Title: NEBL Nebulette, Sus scrofa

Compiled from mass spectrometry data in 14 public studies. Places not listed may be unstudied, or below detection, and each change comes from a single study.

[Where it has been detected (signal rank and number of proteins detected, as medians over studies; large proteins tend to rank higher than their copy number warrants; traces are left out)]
- right ventricle: #90 of 5000 (1 study)
- left ventricle: #93 of 5000 (1 study)
- right atrium: #98 of 5200 (1 study)
- left atrium: #110 of 5200 (1 study)
- heart: #78 of 1400 (1 study)
- heart left ventricle: #100 of 2400 (2 studies, 60 to 150)
- heart: #350 of 2400 (1 study)
- lung: #960 of 2800 (2 studies, 500 to 1400)
- lung lower lobe: #1400 of 3200 (1 study)
- lung: #1700 of 4200 (2 studies, 1000 to 2400)
- artery: #1300 of 2100 (1 study)
- lung upper lobe: #1600 of 2900 (1 study)
- cerebral cortex: #2400 of 4600 (1 study)
- caudate nucleus: #3100 of 5100 (1 study)
- anterior pituitary cells: #4100 of 6400 (1 study)

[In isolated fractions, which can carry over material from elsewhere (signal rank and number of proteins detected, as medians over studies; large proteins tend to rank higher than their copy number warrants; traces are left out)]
- heart, extracellular matrix: #59 of 530 (1 study)